# Rattus norvegicus Fam32a – Protein FAM32A

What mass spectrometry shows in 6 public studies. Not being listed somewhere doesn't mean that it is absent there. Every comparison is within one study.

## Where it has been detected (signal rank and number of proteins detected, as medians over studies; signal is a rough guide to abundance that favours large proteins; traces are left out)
- heart primordium [#2700 of 7200 (1 study)]
- primitive heart tube [#3200 of 7100 (1 study)]
- glomerulus [#3000 of 6200 (1 study)]
- INS-1 cells [#2800 of 5000 (1 study)]
- INS-1E cells [#4400 of 10000 (1 study)]
- heart [#4200 of 6500 (2 studies, 3700 to 4600)]

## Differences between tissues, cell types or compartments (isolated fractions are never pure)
- cytoplasm vs total lysate — Rattus norvegicus INS-1E cells — 1.5x lower (n=3)
- tubules vs glomeruli, after ex vivo perifusion — Rattus norvegicus — 3.9x lower (n=3)